== A0A287GAU2 (Uncharacterized protein), Hordeum vulgare ==

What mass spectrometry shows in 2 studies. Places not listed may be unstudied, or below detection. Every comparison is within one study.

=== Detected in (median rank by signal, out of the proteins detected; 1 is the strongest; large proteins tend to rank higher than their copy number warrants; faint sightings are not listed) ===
* root: rank 590 of 1900 (1 study)
* shoot: rank 850 of 1800 (1 study)
* root tip: rank 1700 of 3900 (1 study)

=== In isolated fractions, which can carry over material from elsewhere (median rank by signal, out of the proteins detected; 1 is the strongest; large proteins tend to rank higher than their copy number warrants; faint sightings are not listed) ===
* root tip, chromosomes: rank 920 of 3400 (1 study)
* root tip, chromosome-depleted fraction: rank 1100 of 4200 (1 study)

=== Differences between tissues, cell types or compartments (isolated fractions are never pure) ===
* shoot vs root, untreated [Hordeum vulgare]: 1.6x lower (n=3)